# Gallus gallus MICU2, Uncharacterized protein

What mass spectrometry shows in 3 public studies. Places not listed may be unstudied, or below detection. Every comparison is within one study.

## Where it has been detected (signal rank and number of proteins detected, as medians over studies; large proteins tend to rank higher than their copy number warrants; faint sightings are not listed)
- midbrain: rank 3600 of 5800 (1 study)
- DT40 cells: rank 4100 of 6100 (1 study)

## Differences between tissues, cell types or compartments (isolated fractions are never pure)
- migrasomes (trypsin) vs cell body — Gallus gallus embryo cells — 1.4x higher (n=2)